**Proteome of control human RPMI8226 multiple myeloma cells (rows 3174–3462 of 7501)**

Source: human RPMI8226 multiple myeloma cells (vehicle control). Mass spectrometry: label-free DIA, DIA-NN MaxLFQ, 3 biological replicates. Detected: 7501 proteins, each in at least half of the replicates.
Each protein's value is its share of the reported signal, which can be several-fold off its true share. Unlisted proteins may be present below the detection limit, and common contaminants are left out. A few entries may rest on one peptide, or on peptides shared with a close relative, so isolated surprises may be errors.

3174. GTPBP10  29 ppm
3175. SAMD1  29 ppm
3176. SYAP1  29 ppm
3177. GINS2  29 ppm
3178. LYRM4  29 ppm
3179. ABHD16A  29 ppm
3180. ANKEF1  29 ppm
3181. DDHD1  29 ppm, found in 2 of 3
3182. LENG1  29 ppm
3183. TXNIP  29 ppm
3184. FEV  29 ppm
3185. RAP2C  29 ppm
3186. ILK  29 ppm
3187. TEFM  29 ppm
3188. PKLR  29 ppm
3189. NRF1  29 ppm
3190. ANKRD16  29 ppm
3191. CRMP1  29 ppm
3192. DCAF8  29 ppm
3193. AKAP9  29 ppm
3194. SAAL1  29 ppm
3195. NMI  29 ppm
3196. ACOX1  29 ppm
3197. GOLIM4  29 ppm
3198. BCL2L1  29 ppm
3199. AGO2  29 ppm
3200. GNG5B/GNG5  29 ppm
3201. SLC38A2  29 ppm
3202. RBX1  29 ppm
3203. NLE1  29 ppm
3204. PI4KA  28 ppm
3205. PAXBP1  28 ppm
3206. ERGIC3  28 ppm
3207. PDCD2  28 ppm
3208. RAB8B  28 ppm
3209. ERMP1  28 ppm
3210. ELP1  28 ppm
3211. TSG101  28 ppm
3212. MT-ND6  28 ppm
3213. MRPS30  28 ppm
3214. GIT1  28 ppm
3215. REXO4  28 ppm
3216. UBP1  28 ppm
3217. C3orf38  28 ppm
3218. DDX11  28 ppm
3219. PTPRS  28 ppm
3220. NACC1  28 ppm
3221. GOLM2  28 ppm
3222. RABGGTB  28 ppm
3223. MAN2B1  28 ppm
3224. SHCBP1  28 ppm
3225. FASTKD1  28 ppm
3226. MDP1  28 ppm
3227. NUP188  28 ppm
3228. IKBIP  28 ppm
3229. ITGAE  28 ppm
3230. CAPG  28 ppm
3231. SELENOS  28 ppm
3232. MT-ND3  28 ppm
3233. STEEP1  28 ppm
3234. STX17  28 ppm
3235. HMG20A  28 ppm
3236. TFB2M  28 ppm
3237. PRUNE1  28 ppm
3238. NGLY1  28 ppm
3239. PPIF  28 ppm
3240. EPB41  28 ppm
3241. BSND  28 ppm
3242. CD4  28 ppm
3243. PITPNA  28 ppm
3244. RPP40  28 ppm
3245. PPP6R3  28 ppm
3246. MAPK4  28 ppm
3247. DLG1  28 ppm
3248. S100A10  28 ppm
3249. PHC3  28 ppm
3250. INCENP  28 ppm
3251. CDK7  28 ppm
3252. VPS28  28 ppm
3253. BABAM1  28 ppm
3254. MNX1  28 ppm
3255. ITPR2  28 ppm
3256. WDR48  28 ppm
3257. SNF8  28 ppm
3258. BIRC6  28 ppm
3259. WIZ  28 ppm
3260. TLN2  28 ppm
3261. ZNF689  28 ppm
3262. AKAP8L  27 ppm
3263. B4GALT1  27 ppm
3264. F9  27 ppm
3265. RANBP6  27 ppm
3266. DHX37  27 ppm
3267. ATP6AP2  27 ppm
3268. MORF4L1  27 ppm
3269. MRPS12  27 ppm
3270. GIMAP8  27 ppm
3271. TRAPPC13  27 ppm
3272. LIPC  27 ppm
3273. LRPAP1  27 ppm
3274. PLOD1  27 ppm
3275. CARMIL1  27 ppm
3276. TIFA  27 ppm
3277. RTN3  27 ppm
3278. BCKDHB  27 ppm
3279. PPP1R10  27 ppm
3280. ADD2  27 ppm
3281. TRMT6  27 ppm
3282. CIAO2B  27 ppm
3283. MORC2  27 ppm
3284. GM2A  27 ppm
3285. CCR1  27 ppm
3286. PYCR3  27 ppm
3287. TMEM263  27 ppm
3288. PPP4R2  27 ppm
3289. JTB  27 ppm
3290. EPDR1  27 ppm
3291. XPC  27 ppm
3292. ZC3HC1  27 ppm
3293. C2CD5  27 ppm
3294. ZNF428  27 ppm
3295. MARK2  27 ppm
3296. ZNF845  27 ppm
3297. ACADSB  27 ppm
3298. TRMT1  27 ppm
3299. LEMD3  27 ppm
3300. UBE2Z  27 ppm
3301. CLK1  27 ppm
3302. GEMIN6  27 ppm
3303. ADNP  27 ppm
3304. TRMT5  27 ppm
3305. INF2  27 ppm
3306. LARP4  27 ppm
3307. BNIP3L  27 ppm
3308. POP4  27 ppm
3309. DDX10  27 ppm
3310. CCDC86  27 ppm
3311. EEF1AKMT4  27 ppm
3312. BRCC3  27 ppm
3313. AFG2A  27 ppm
3314. CHD1L  27 ppm
3315. MMGT1  27 ppm
3316. ATG7  27 ppm
3317. ALDH1L2  27 ppm
3318. VPS51  27 ppm
3319. GEMIN4  27 ppm
3320. EMP3  27 ppm
3321. BTN2A1  27 ppm
3322. C2orf49  27 ppm
3323. ERGIC2  27 ppm
3324. NIPBL  27 ppm
3325. TIMM23  27 ppm
3326. SNTB2  27 ppm
3327. NPTN  27 ppm
3328. FGD3  27 ppm
3329. NDUFC2  27 ppm
3330. MICOS13  27 ppm
3331. LAT2  27 ppm
3332. DHPS  27 ppm
3333. LAGE3  27 ppm
3334. ORC2  27 ppm
3335. ATP6V1H  27 ppm
3336. ZC3H7B  27 ppm
3337. HSPA1L  27 ppm
3338. BUD13  26 ppm
3339. AURKAIP1  26 ppm
3340. DCK  26 ppm
3341. DHRS11  26 ppm
3342. ATG101  26 ppm
3343. MCAT  26 ppm
3344. GOLGA2  26 ppm
3345. KDM4A  26 ppm
3346. TSEN15  26 ppm
3347. ELF1  26 ppm
3348. PODXL  26 ppm
3349. DVL3  26 ppm
3350. NFYC  26 ppm
3351. GALNT7  26 ppm
3352. NEK7  26 ppm
3353. LZTFL1  26 ppm
3354. DBR1  26 ppm
3355. PRKAA1  26 ppm
3356. DPY19L1  26 ppm
3357. RIMOC1  26 ppm
3358. VKORC1  26 ppm
3359. TBK1  26 ppm
3360. ARMC1  26 ppm
3361. MGME1  26 ppm
3362. BUB1  26 ppm
3363. CEP72  26 ppm
3364. VEZF1  26 ppm
3365. CHMP2A  26 ppm
3366. NEMP1  26 ppm
3367. AURKB  26 ppm
3368. AHCTF1  26 ppm
3369. STXBP1  26 ppm
3370. GABARAPL2  26 ppm
3371. APH1A  26 ppm
3372. GOPC  26 ppm
3373. SNUPN  26 ppm
3374. KNOP1  26 ppm
3375. DVL2  26 ppm
3376. BAZ2A  26 ppm
3377. PPP2R5E  26 ppm
3378. STAU2  26 ppm
3379. GTF3C3  26 ppm
3380. SH3KBP1  26 ppm
3381. IFRD1  26 ppm
3382. CWC22  26 ppm
3383. APPL2  26 ppm
3384. LMF2  26 ppm
3385. SFXN3  26 ppm
3386. TRIP11  26 ppm
3387. SPPL2A  26 ppm
3388. VPS45  26 ppm
3389. TIMP1  26 ppm
3390. RPS6KB2  26 ppm
3391. TPMT  26 ppm
3392. ARID2  26 ppm
3393. KRT7  26 ppm
3394. ORC5  26 ppm
3395. PREPL  26 ppm
3396. DDX51  26 ppm
3397. POTEI  26 ppm
3398. ENOSF1  26 ppm
3399. CDKAL1  26 ppm
3400. SRA1  26 ppm
3401. ACYP2  26 ppm
3402. SUGP1  26 ppm
3403. NUF2  26 ppm
3404. RABGGTA  26 ppm
3405. IKZF1  26 ppm
3406. MEAK7  26 ppm
3407. GATM  26 ppm
3408. PELO  26 ppm
3409. WARS2  26 ppm
3410. CLASP2  26 ppm
3411. DCAF11  26 ppm
3412. CUL5  26 ppm
3413. YIF1A  26 ppm
3414. RBM15  26 ppm
3415. DNM3  25 ppm
3416. CD99  25 ppm
3417. DHRS1  25 ppm
3418. MAK16  25 ppm
3419. PPP4R3B  25 ppm
3420. RUNX3  25 ppm
3421. PTER  25 ppm
3422. TMSB10  25 ppm
3423. RFC1  25 ppm
3424. SSBP3  25 ppm
3425. POLD3  25 ppm
3426. PHF8  25 ppm
3427. ARK2N  25 ppm
3428. CC2D1B  25 ppm
3429. ACAA1  25 ppm
3430. ZC3H18  25 ppm
3431. ZAP70  25 ppm
3432. HSPA2  25 ppm
3433. SLC25A17  25 ppm
3434. KIAA1217  25 ppm
3435. PUM1  25 ppm
3436. EED  25 ppm
3437. MGAT1  25 ppm
3438. NUDT19  25 ppm
3439. TINF2  25 ppm
3440. HTATIP2  25 ppm
3441. PNPLA6  25 ppm
3442. CHTF18  25 ppm
3443. ARHGAP30  25 ppm
3444. FHOD1  25 ppm
3445. ATPAF2  25 ppm
3446. SHOC2  25 ppm
3447. NDUFAF7  25 ppm
3448. NDUFA6  25 ppm
3449. BHLHA15  25 ppm
3450. ABCC1  25 ppm
3451. CAV1  25 ppm
3452. RPP38  25 ppm
3453. GNAI3  25 ppm
3454. FKBP15  25 ppm
3455. ZMIZ2  25 ppm
3456. TMEM30A  25 ppm
3457. SEPTIN11  25 ppm
3458. TMEM147  25 ppm
3459. ZCCHC3  25 ppm
3460. ALOX5  25 ppm
3461. POLR2M  25 ppm
3462. TRIM23  25 ppm